# Gossypium hirsutum LOC107915059, acetyl-CoA C-acyltransferase

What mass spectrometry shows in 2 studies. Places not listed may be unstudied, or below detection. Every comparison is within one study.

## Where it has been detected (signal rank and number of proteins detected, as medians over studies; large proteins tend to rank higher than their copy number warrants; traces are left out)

- pollen, uninucleate microspore stage — #220 of 4400 (1 study)
- anther — #210 of 3100 (1 study)
- mature pollen — #260 of 4400 (1 study)
- pollen, binucleate microspore stage — #350 of 4500 (1 study)
- pollen — #200 of 810 (1 study)
- pollen, tetrad stage — #580 of 4400 (1 study)
- leaf — #1300 of 3000 (1 study)